**Protein content of vehicle-treated human VCaP prostate cancer cells [1-419 of 5456]**

VCaP is a human prostate cancer cell line derived from a vertebral metastasis. It carries the TMPRSS2-ERG gene fusion, which puts the ERG transcription factor under control of an androgen-regulated promoter, and it expresses the androgen receptor. These cells received only the drug vehicle and serve as the untreated reference for the study's ERG-inhibitor and anti-androgen experiments.

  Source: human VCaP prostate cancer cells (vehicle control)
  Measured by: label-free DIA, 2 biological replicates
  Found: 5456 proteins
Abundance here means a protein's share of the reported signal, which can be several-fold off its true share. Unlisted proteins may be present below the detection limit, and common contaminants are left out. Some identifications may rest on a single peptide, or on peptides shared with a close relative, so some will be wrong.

symbol,protein_name,share (%)
PPIA,Peptidyl-prolyl cis-trans isomerase A,2.1
H2AX/H2AC6/H2AC25/…,Histone H2AX,1.4
H4C1,Histone H4,1.4
H2BK1,Histone H2B type 2-K1,1.1
ACP3,Prostatic acid phosphatase,1
GAPDH,Glyceraldehyde-3-phosphate dehydrogenase,1
TUBA1A/TUBA4A/TUBAL3/…,Tubulin alpha-1A chain,0.97
HSP90AB1,Heat shock protein HSP 90-beta,0.75
HSPA8/HSPA2,Heat shock cognate 71 kDa protein,0.71
NME2P1/NME1/NME2,Putative nucleoside diphosphate kinase,0.68
SFN/YWHAB/YWHAZ/…,14-3-3 protein sigma,0.68
EEF1A1P5/EEF1A1,Putative elongation factor 1-alpha-like 3,0.65
AGR2,Anterior gradient protein 2 homolog,0.61
ACTBL2,Beta-actin-like protein 2,0.61
HSPA5,Endoplasmic reticulum chaperone BiP,0.6
HSP90B1/HSP90AB1,Endoplasmin,0.58
ACTG1/ACTC1/ACTA1/…,"Actin, cytoplasmic 2",0.56
CFL1/CFL2,Cofilin-1,0.56
HSP90AA2P/HSP90AB1/HSP90AB2P/…,Heat shock protein HSP 90-alpha A2,0.55
ENO1,Alpha-enolase,0.54
POTEJ/POTEE/POTEI/…,POTE ankyrin domain family member J,0.53
PDIA3,Protein disulfide-isomerase A3,0.52
PPIB,Peptidyl-prolyl cis-trans isomerase B,0.52
TUBB2A/TUBB8B/TUBB4A/…,Tubulin beta-2A chain,0.5
H3-7/H3-4/H3-3A/…,Histone H3-7,0.47
IDH2,"Isocitrate dehydrogenase [NADP], mitochondrial",0.44
ATP5F1B,"ATP synthase F(1) complex subunit beta, mitochondrial",0.42
RPS27A,Ubiquitin-ribosomal protein eS31 fusion protein,0.42
YWHAZ,14-3-3 protein zeta/delta,0.42
TPI1,Triosephosphate isomerase,0.42
H1-3/H1-4/H1-2,Histone H1.3,0.41
TUBB4A/TUBB4B,Tubulin beta-4A chain,0.4
HSPD1,"60 kDa heat shock protein, mitochondrial",0.4
PARK7,Parkinson disease protein 7,0.4
IDH1,Isocitrate dehydrogenase [NADP] cytoplasmic,0.39
SLC25A4/SLC25A6/SLC25A31/…,ADP/ATP translocase 1,0.37
TRAP1,"Heat shock protein 75 kDa, mitochondrial",0.37
LDHB,L-lactate dehydrogenase B chain,0.36
PGK1,Phosphoglycerate kinase 1,0.33
RPLP2,Large ribosomal subunit protein P2,0.32
H2AC6/H2AC25/H2AC18/…,Histone H2A type 1-C,0.32
APOD,Apolipoprotein D,0.31
YWHAE,14-3-3 protein epsilon,0.31
HNRNPA1,Heterogeneous nuclear ribonucleoprotein A1,0.28
MDH2,"Malate dehydrogenase, mitochondrial",0.28
HSPA9,"Stress-70 protein, mitochondrial",0.28
PKM,Pyruvate kinase PKM,0.28
SETSIP/SET,Protein SETSIP,0.27
RPL6,Large ribosomal subunit protein eL6,0.27
TUBA3C/TUBA1A/TUBA1C/…,Tubulin alpha-3C chain,0.26
RPL23A,Large ribosomal subunit protein uL23,0.25
ATP5F1A,"ATP synthase F(1) complex subunit alpha, mitochondrial",0.25
NPM1,Nucleophosmin,0.24
FASN,Fatty acid synthase,0.23
NCL,Nucleolin,0.23
CANX,Calnexin,0.23
HNRNPA2B1,Heterogeneous nuclear ribonucleoproteins A2/B1,0.23
STIP1,Stress-induced-phosphoprotein 1,0.23
P4HB,Protein disulfide-isomerase,0.21
TKT,Transketolase,0.21
GPI,Glucose-6-phosphate isomerase,0.21
HMGB1P1/HMGB1,High mobility group protein B1-like 1,0.21
SLC25A6/SLC25A5,ADP/ATP translocase 3,0.2
RPL14,Large ribosomal subunit protein eL14,0.2
HNRNPK,Heterogeneous nuclear ribonucleoprotein K,0.19
PRDX5,"Peroxiredoxin-5, mitochondrial",0.19
PRDX3,"Thioredoxin-dependent peroxide reductase, mitochondrial",0.19
KRT8,"Keratin, type II cytoskeletal 8",0.18
LMNB1,Lamin-B1,0.18
RAB1C/RAB10/RAB8B/…,Putative Ras-related protein Rab-1C,0.18
PRDX4/PRDX1,Peroxiredoxin-4,0.18
RPL17,Large ribosomal subunit protein uL22,0.17
RPS20,Small ribosomal subunit protein uS10,0.17
DDX39B/DDX39A,Spliceosome RNA helicase DDX39B,0.17
GLUD2/GLUD1,"Glutamate dehydrogenase 2, mitochondrial",0.17
PEBP1,Phosphatidylethanolamine-binding protein 1,0.17
SFPQ,"Splicing factor, proline- and glutamine-rich",0.17
H2BC4/H2BC12/H2BC12L/…,Histone H2B type 1-C/E/F/G/I,0.17
KPNB1,Importin subunit beta-1,0.17
RPL8,Large ribosomal subunit protein uL2,0.17
RPS13,Small ribosomal subunit protein uS15,0.16
PRDX2,Peroxiredoxin-2,0.16
RAN,GTP-binding nuclear protein Ran,0.16
MIF,Macrophage migration inhibitory factor,0.16
LDHA,L-lactate dehydrogenase A chain,0.16
NONO,Non-POU domain-containing octamer-binding protein,0.16
NDRG1,Protein NDRG1,0.16
HINT1,Adenosine 5'-monophosphoramidase HINT1,0.16
VDAC1,Non-selective voltage-gated ion channel VDAC1,0.16
CKB,Creatine kinase B-type,0.15
RPL19,Large ribosomal subunit protein eL19,0.15
HSPE1,"10 kDa heat shock protein, mitochondrial",0.15
HNRNPC,Heterogeneous nuclear ribonucleoproteins C1/C2,0.15
RACK1,Small ribosomal subunit protein RACK1,0.15
CS,"Citrate synthase, mitochondrial",0.15
PFN1,Profilin-1,0.15
RPL27,Large ribosomal subunit protein eL27,0.15
TUBA4A/TUBA1B,Tubulin alpha-4A chain,0.15
RAB1A/RAB1B,Ras-related protein Rab-1A,0.15
RTN3,Reticulon-3,0.14
HSPA6/HSPA7,Heat shock 70 kDa protein 6,0.14
CNDP2,Cytosolic non-specific dipeptidase,0.14
RPS25,Small ribosomal subunit protein eS25,0.14
EEF1G,Elongation factor 1-gamma,0.14
AHCY,Adenosylhomocysteinase,0.14
PTGES3,Prostaglandin E synthase 3,0.14
TUBB,Tubulin beta chain,0.14
ALDOA,Fructose-bisphosphate aldolase A,0.14
H2AC18/H2AC14/H2AC11/…,Histone H2A type 2-A,0.14
YWHAB,14-3-3 protein beta/alpha,0.13
TMPO,"Lamina-associated polypeptide 2, isoforms beta/gamma",0.13
EFTUD2/EEF2,116 kDa U5 small nuclear ribonucleoprotein component,0.13
ANXA5,Annexin A5,0.13
PRDX6,Peroxiredoxin-6,0.13
PTBP1,Polypyrimidine tract-binding protein 1,0.13
DYNLL2/DYNLL1,"Dynein light chain 2, cytoplasmic",0.13
PRDX1/PRDX2,Peroxiredoxin-1,0.13
CALM2/CALM3/CALM1,Calmodulin-2,0.13
RPS14,Small ribosomal subunit protein uS11,0.13
PCBP3/PCBP2,Poly(rC)-binding protein 3,0.13
KRT18,"Keratin, type I cytoskeletal 18",0.13
PCBP2,Poly(rC)-binding protein 2,0.13
RPL4,Large ribosomal subunit protein uL4,0.13
CKMT1A,"Creatine kinase U-type, mitochondrial",0.13
HNRNPH1,Heterogeneous nuclear ribonucleoprotein H,0.13
RPL3L/RPL3,Ribosomal protein uL3-like,0.12
RPS23,Small ribosomal subunit protein uS12,0.12
RPS3A,Small ribosomal subunit protein eS1,0.12
PCBP1,Poly(rC)-binding protein 1,0.12
RPL23,Large ribosomal subunit protein uL14,0.12
RPS4Y2/RPS4X,"Small ribosomal subunit protein eS4, Y isoform 2",0.12
EEF2,Elongation factor 2,0.12
UBA1,Ubiquitin-like modifier-activating enzyme 1,0.12
CALR,Calreticulin,0.12
KRT19/KRT18,"Keratin, type I cytoskeletal 19",0.12
HNRNPR/SYNCRIP,Heterogeneous nuclear ribonucleoprotein R,0.12
RPL35A,Large ribosomal subunit protein eL33,0.12
VDAC2,Non-selective voltage-gated ion channel VDAC2,0.12
RPS6,Small ribosomal subunit protein eS6,0.12
CTSD,Cathepsin D,0.12
EIF4A1,Eukaryotic initiation factor 4A-I,0.11
SUCLG1,"Succinate--CoA ligase [ADP/GDP-forming] subunit alpha, mitochondrial",0.11
LDHAL6A/LDHC/LDHA/…,L-lactate dehydrogenase A-like 6A,0.11
SRSF6/SRSF4/SRSF5,Serine/arginine-rich splicing factor 6,0.11
HNRNPD,Heterogeneous nuclear ribonucleoprotein D0,0.11
TUBB4B,Tubulin beta-4B chain,0.11
ANP32A/ANP32CP,Acidic leucine-rich nuclear phosphoprotein 32 family member A,0.11
EIF4A3/EIF4A1/EIF4A2,Eukaryotic initiation factor 4A-III,0.11
RPS7,Small ribosomal subunit protein eS7,0.11
XRCC5,X-ray repair cross-complementing protein 5,0.11
ATP2A2,Sarcoplasmic/endoplasmic reticulum calcium ATPase 2,0.11
RAD23B,UV excision repair protein RAD23 homolog B,0.11
RPS26/RPS26P11,Small ribosomal subunit protein eS26,0.11
MAPRE1,Microtubule-associated protein RP/EB family member 1,0.11
HSP90AB4P/HSP90AB1/HSP90AB2P/…,Putative heat shock protein HSP 90-beta 4,0.11
HNRNPDL/HNRNPD,Heterogeneous nuclear ribonucleoprotein D-like,0.11
TXN,Thioredoxin,0.11
RPL11,Large ribosomal subunit protein uL5,0.11
ATP5F1D,"ATP synthase F(1) complex subunit delta, mitochondrial",0.11
GLO1,Lactoylglutathione lyase,0.11
RPL5,Large ribosomal subunit protein uL18,0.1
ALYREF,THO complex subunit 4,0.1
RPSA,Small ribosomal subunit protein uS2,0.1
PTGR1,Prostaglandin reductase 1,0.1
NAP1L4/NAP1L1,Nucleosome assembly protein 1-like 4,0.1
UBE2L5/UBE2L3,Ubiquitin-conjugating enzyme E2 L5,0.1
PTMS,Parathymosin,0.1
PDIA6,Protein disulfide-isomerase A6,0.1
CCT4,T-complex protein 1 subunit delta,0.1
HSP90AA1,Heat shock protein HSP 90-alpha,0.1
RPS9,Small ribosomal subunit protein uS4,0.1
ACAT1,"Acetyl-CoA acetyltransferase, mitochondrial",0.1
PHB1,Prohibitin 1,0.099
SLC25A3,Solute carrier family 25 member 3,0.099
RPL26/RPL26L1,Large ribosomal subunit protein uL24,0.099
CLTCL1/CLTC,Clathrin heavy chain 2,0.099
RPL34,Large ribosomal subunit protein eL34,0.099
TRIM28,Transcription intermediary factor 1-beta,0.099
RPS3,Small ribosomal subunit protein uS3,0.099
RPL10A,Large ribosomal subunit protein uL1,0.097
RPL21,Large ribosomal subunit protein eL21,0.097
HNRNPU,Heterogeneous nuclear ribonucleoprotein U,0.096
RPS8,Small ribosomal subunit protein eS8,0.096
CCT2,T-complex protein 1 subunit beta,0.095
RPL7,Large ribosomal subunit protein uL30,0.094
SRSF3,Serine/arginine-rich splicing factor 3,0.094
GANAB,Neutral alpha-glucosidase AB,0.093
EIF5A/EIF5AL1/EIF5A2,Eukaryotic translation initiation factor 5A-1,0.093
MDH1,"Malate dehydrogenase, cytoplasmic",0.093
SRP14,Signal recognition particle 14 kDa protein,0.092
HMGB2,High mobility group protein B2,0.092
RPL13,Large ribosomal subunit protein eL13,0.092
RPL15,Large ribosomal subunit protein eL15,0.091
EIF4A2,Eukaryotic initiation factor 4A-II,0.091
SOD1,Superoxide dismutase [Cu-Zn],0.09
XRCC6,X-ray repair cross-complementing protein 6,0.09
RPS11,Small ribosomal subunit protein uS17,0.09
RPS2,Small ribosomal subunit protein uS5,0.09
CYCS,Cytochrome c,0.089
RPS5,Small ribosomal subunit protein uS7,0.088
RPL28,Large ribosomal subunit protein eL28,0.088
RTN4,Reticulon-4,0.088
CCT3,T-complex protein 1 subunit gamma,0.088
C1QBP,"Complement component 1 Q subcomponent-binding protein, mitochondrial",0.087
VCP,Transitional endoplasmic reticulum ATPase,0.087
ATP5MG,"ATP synthase F(0) complex subunit g, mitochondrial",0.086
RPS12,Small ribosomal subunit protein eS12,0.086
HYOU1,Hypoxia up-regulated protein 1,0.085
RPL12,Large ribosomal subunit protein uL11,0.085
RPS15,Small ribosomal subunit protein uS19,0.085
TMED10,Transmembrane emp24 domain-containing protein 10,0.084
RPS18,Small ribosomal subunit protein uS13,0.083
RPS15A,Small ribosomal subunit protein uS8,0.083
REXO2,"Oligoribonuclease, mitochondrial",0.083
NACA,"Nascent polypeptide-associated complex subunit alpha, muscle-specific form",0.082
TMSB4X,Thymosin beta-4,0.082
COMT,Catechol O-methyltransferase,0.081
GDI1/GDI2,Rab GDP dissociation inhibitor alpha,0.081
MT-CO2,Cytochrome c oxidase subunit 2,0.08
NAP1L1,Nucleosome assembly protein 1-like 1,0.08
NUMA1,Nuclear mitotic apparatus protein 1,0.08
RANBP1,Ran-specific GTPase-activating protein,0.08
DDX5/DDX17,Probable ATP-dependent RNA helicase DDX5,0.08
SYNCRIP,Heterogeneous nuclear ribonucleoprotein Q,0.079
RPL31,Large ribosomal subunit protein eL31,0.079
COX4I1,"Cytochrome c oxidase subunit 4 isoform 1, mitochondrial",0.079
EWSR1,RNA-binding protein EWS,0.078
RPS16,Small ribosomal subunit protein uS9,0.078
SEC62,Translocation protein SEC62,0.078
DHRS7,Dehydrogenase/reductase SDR family member 7,0.077
RPN1,Dolichyl-diphosphooligosaccharide--protein glycosyltransferase subunit 1,0.077
RPS27L/RPS27,Ribosomal protein eS27-like,0.077
EDF1,Endothelial differentiation-related factor 1,0.077
TALDO1,Transaldolase,0.076
AK2,"Adenylate kinase 2, mitochondrial",0.076
PGAM1,Phosphoglycerate mutase 1,0.076
STMN1,Stathmin,0.076
FLNB,Filamin-B,0.076
FKBP1A,Peptidyl-prolyl cis-trans isomerase FKBP1A,0.076
PSMA5,Proteasome subunit alpha type-5,0.075
APRT,Adenine phosphoribosyltransferase,0.075
XPNPEP3,Xaa-Pro aminopeptidase 3,0.075
RPL13AP3/RPL13A,Putative ribosomal protein uL13-like,0.075
DHX9,ATP-dependent RNA helicase A,0.074
HSPBP1,Hsp70-binding protein 1,0.074
HSPA4,Heat shock 70 kDa protein 4,0.073
FKBP2,Peptidyl-prolyl cis-trans isomerase FKBP2,0.073
RPLP0,Large ribosomal subunit protein uL10,0.073
U2AF1,Splicing factor U2AF 35 kDa subunit,0.073
NDUFAB1,"Acyl carrier protein, mitochondrial",0.072
PSMA1,Proteasome subunit alpha type-1,0.072
GLOD4,Glyoxalase domain-containing protein 4,0.072
HDGF,Hepatoma-derived growth factor,0.072
SCARB2,Lysosome membrane protein 2,0.071
ETFA,"Electron transfer flavoprotein subunit alpha, mitochondrial",0.071
GATD3,"Glutamine amidotransferase-like class 1 domain-containing protein 3, mitochondrial",0.071
FUBP1,Far upstream element-binding protein 1,0.071
DDT/DDTL,D-dopachrome decarboxylase,0.071
CLIC1,Chloride intracellular channel protein 1,0.07
DPP7,Dipeptidyl peptidase 2,0.07
RPL10/RPL10L,Large ribosomal subunit protein uL16,0.07
RPS27,Small ribosomal subunit protein eS27,0.07
LYPLA1,Acyl-protein thioesterase 1,0.07
RPS10/RPS10P5,Small ribosomal subunit protein eS10,0.069
ECHS1,"Enoyl-CoA hydratase, mitochondrial",0.069
ATP5PO,"ATP synthase peripheral stalk subunit OSCP, mitochondrial",0.069
GDI2,Rab GDP dissociation inhibitor beta,0.069
PRKDC,DNA-dependent protein kinase catalytic subunit,0.069
RPL32,Large ribosomal subunit protein eL32,0.069
RAC2/RAC3/RAC1,Ras-related C3 botulinum toxin substrate 2,0.069
RPL38,Large ribosomal subunit protein eL38,0.068
VAPB,Vesicle-associated membrane protein-associated protein B/C,0.068
RPL30,Large ribosomal subunit protein eL30,0.068
H2AZ2/H2AZ1,Histone H2A.V,0.068
HADH,"Hydroxyacyl-coenzyme A dehydrogenase, mitochondrial",0.068
DLD,"Dihydrolipoyl dehydrogenase, mitochondrial",0.068
ANP32B,Acidic leucine-rich nuclear phosphoprotein 32 family member B,0.068
RPL9,Large ribosomal subunit protein uL6,0.068
OTUB1,Ubiquitin thioesterase OTUB1,0.067
CCT8,T-complex protein 1 subunit theta,0.067
NPEPPSL1/NPEPPS,Puromycin-sensitive aminopeptidase-like protein,0.067
HNRNPM,Heterogeneous nuclear ribonucleoprotein M,0.067
ATP1A1/ATP1A2/ATP4A/…,Sodium/potassium-transporting ATPase subunit alpha-1,0.067
CLTC,Clathrin heavy chain 1,0.067
RPL18,Large ribosomal subunit protein eL18,0.067
MYH9/MYH10,Myosin-9,0.067
CKM,Creatine kinase M-type,0.067
H3-4/H3-3A/H3C15/…,Histone H3.1t,0.066
HNRNPF,Heterogeneous nuclear ribonucleoprotein F,0.066
CYC1,"Cytochrome c1, heme protein, mitochondrial",0.066
CSE1L,Exportin-2,0.066
KLK2/KLK3,Kallikrein-2,0.066
ATP1B1,Sodium/potassium-transporting ATPase subunit beta-1,0.066
SLC25A5,ADP/ATP translocase 2,0.065
CCT5,T-complex protein 1 subunit epsilon,0.065
EIF4B,Eukaryotic translation initiation factor 4B,0.065
PA2G4,Proliferation-associated protein 2G4,0.065
UQCRC1,"Cytochrome b-c1 complex subunit 1, mitochondrial",0.065
NME1,Nucleoside diphosphate kinase A,0.065
GNB2/GNB1,Guanine nucleotide-binding protein G(I)/G(S)/G(T) subunit beta-2,0.064
DDX17,Probable ATP-dependent RNA helicase DDX17,0.064
SRSF8/SRSF2,Serine/arginine-rich splicing factor 8,0.064
UGDH,UDP-glucose 6-dehydrogenase,0.064
YWHAG,14-3-3 protein gamma,0.064
NAPA,Alpha-soluble NSF attachment protein,0.063
RAB11A/RAB11B,Ras-related protein Rab-11A,0.063
PDIA4,Protein disulfide-isomerase A4,0.063
PABPC1/PABPC1L,Polyadenylate-binding protein 1,0.063
HNRNPA0,Heterogeneous nuclear ribonucleoprotein A0,0.062
HADHA,"Trifunctional enzyme subunit alpha, mitochondrial",0.062
CBX3,Chromobox protein homolog 3,0.062
TPM1/TPM4/TPM3/…,Tropomyosin alpha-1 chain,0.062
CDK1,Cyclin-dependent kinase 1,0.062
GNAS/GNAI3/GNAT1/…,Guanine nucleotide-binding protein G(s) subunit alpha isoforms XLas,0.062
CORO1B,Coronin-1B,0.062
MGST2,Microsomal glutathione S-transferase 2,0.061
SND1,Staphylococcal nuclease domain-containing protein 1,0.061
PPP1CB,Serine/threonine-protein phosphatase PP1-beta catalytic subunit,0.061
CARS2,"Probable cysteine--tRNA ligase, mitochondrial",0.061
SORD,Sorbitol dehydrogenase,0.061
JPT2,Jupiter microtubule associated homolog 2,0.061
PHB2,Prohibitin-2,0.06
EIF4G1,Eukaryotic translation initiation factor 4 gamma 1,0.06
ACSL3,Fatty acid CoA ligase Acsl3,0.06
SUB1,Activated RNA polymerase II transcriptional coactivator p15,0.06
MATR3,Matrin-3,0.059
CYB5A,Cytochrome b5,0.059
UQCR10,Cytochrome b-c1 complex subunit 9,0.059
RPS19,Small ribosomal subunit protein eS19,0.059
STRAP,Serine-threonine kinase receptor-associated protein,0.059
SSBP1,"Single-stranded DNA-binding protein, mitochondrial",0.059
RPL7A,Large ribosomal subunit protein eL8,0.059
DPP3,Dipeptidyl peptidase 3,0.059
UQCRC2,"Cytochrome b-c1 complex subunit 2, mitochondrial",0.059
ARPC3,Actin-related protein 2/3 complex subunit 3,0.058
SF1,Splicing factor 1,0.058
DSTN,Destrin,0.058
RDX/EZR/MSN,Radixin,0.058
FDPS,Farnesyl pyrophosphate synthase,0.058
YBX1,Y-box-binding protein 1,0.058
BCAP31,B-cell receptor-associated protein 31,0.058
ST13/ST13P5,Hsc70-interacting protein,0.057
ATP5F1C,"ATP synthase F(1) complex subunit gamma, mitochondrial",0.057
PCNP,PEST proteolytic signal-containing nuclear protein,0.057
EEF1D,Elongation factor 1-delta,0.057
POLR2A,DNA-directed RNA polymerase II subunit RPB1,0.057
ERP29,Endoplasmic reticulum resident protein 29,0.057
GSTO1,Glutathione S-transferase omega-1,0.057
POLD1,DNA polymerase delta catalytic subunit,0.057
CTTN,Src substrate cortactin,0.057
SNRNP70,U1 small nuclear ribonucleoprotein 70 kDa,0.056
CAPZB,F-actin-capping protein subunit beta,0.056
COX6C,Cytochrome c oxidase subunit 6C,0.056
PDCD4,Programmed cell death protein 4,0.056
CCT6A,T-complex protein 1 subunit zeta,0.056
KLK3,Prostate-specific antigen,0.056
FKBP4,Peptidyl-prolyl cis-trans isomerase FKBP4,0.056
PTMA,Prothymosin alpha,0.056
LAMP2,Lysosome-associated membrane glycoprotein 2,0.056
ATL3,Atlastin-3,0.055
S100A11,Protein S100-A11,0.055
ETFB,Electron transfer flavoprotein subunit beta,0.055
PCNA,Proliferating cell nuclear antigen,0.055
ECH1,"Delta(3,5)-Delta(2,4)-dienoyl-CoA isomerase, mitochondrial",0.055
PSMB5,Proteasome subunit beta type-5,0.054
RAB25/RAB11A/RAB11B,Ras-related protein Rab-25,0.054
ATP5PB,"ATP synthase peripheral stalk subunit b, mitochondrial",0.054
SRSF1,Serine/arginine-rich splicing factor 1,0.054
SUMO3/SUMO2/SUMO4,Small ubiquitin-related modifier 3,0.054
ILF2,Interleukin enhancer-binding factor 2,0.054
RAB7A,Ras-related protein Rab-7a,0.053
SPTAN1,"Spectrin alpha chain, non-erythrocytic 1",0.053
MACROH2A2/MACROH2A1,Core histone macro-H2A.2,0.053
RPL35,Large ribosomal subunit protein uL29,0.053
ATP5MF,"ATP synthase F(0) complex subunit f, mitochondrial",0.053
EIF4E,Eukaryotic translation initiation factor 4E,0.053
ARHGDIB,Rho GDP-dissociation inhibitor 2,0.053
LRPPRC,"Leucine-rich PPR motif-containing protein, mitochondrial",0.053
RPL29,Large ribosomal subunit protein eL29,0.052
ERGIC1,Endoplasmic reticulum-Golgi intermediate compartment protein 1,0.052
EZR,Ezrin,0.052
RBM14,RNA-binding protein 14,0.052
SSB,Lupus La protein,0.052
TCP1,T-complex protein 1 subunit alpha,0.052
CTNND1,Catenin delta-1,0.051
MYL6,Myosin light polypeptide 6,0.051
STOML2,"Stomatin-like protein 2, mitochondrial",0.051
RPL36,Large ribosomal subunit protein eL36,0.051
NIPSNAP2,Protein NipSnap homolog 2,0.051
APEX1,DNA repair nuclease/redox regulator APEX1,0.051
SNRPD2,Small nuclear ribonucleoprotein Sm D2,0.051
GTF2I,General transcription factor II-I,0.051
TARDBP,TAR DNA-binding protein 43,0.05
BTF3,Transcription factor BTF3,0.05
PSMA7,Proteasome subunit alpha type-7,0.05
NDUFA4,Cytochrome c oxidase subunit NDUFA4,0.05
HSPA1A/HSPA1B,Heat shock 70 kDa protein 1A,0.049
SNRPE,Small nuclear ribonucleoprotein E,0.049
HSD17B4,Peroxisomal multifunctional enzyme type 2,0.049
PSMA6,Proteasome subunit alpha type-6,0.049
RPL22,Large ribosomal subunit protein eL22,0.049
ILF3,Interleukin enhancer-binding factor 3,0.049
RDH11,Retinol dehydrogenase 11,0.049
U2AF2,Splicing factor U2AF 65 kDa subunit,0.048
CBS,Cystathionine beta-synthase,0.048
DIABLO,Diablo IAP-binding mitochondrial protein,0.048
DAZAP1,DAZ-associated protein 1,0.048
PRMT1,Protein arginine N-methyltransferase 1,0.048
RPN2,Dolichyl-diphosphooligosaccharide--protein glycosyltransferase subunit 2,0.048
PARP1,Poly [ADP-ribose] polymerase 1,0.047
DCTN2,Dynactin subunit 2,0.047
PGD,"6-phosphogluconate dehydrogenase, decarboxylating",0.047
SRRT,Serrate RNA effector molecule homolog,0.047
MTDH,Protein LYRIC,0.047
ACLY,ATP-citrate synthase,0.047
ARF4,ADP-ribosylation factor 4,0.047
H1-0,Histone H1.0,0.047
MAOA,Amine oxidase [flavin-containing] A,0.047
RBM25,RNA-binding protein 25,0.047

Alongside histones, glycolytic enzymes and chaperones, prostatic acid phosphatase (ACP3) ranks near the top, as does AGR2. This fits a prostate epithelial cancer line that keeps secretory and androgen-responsive features.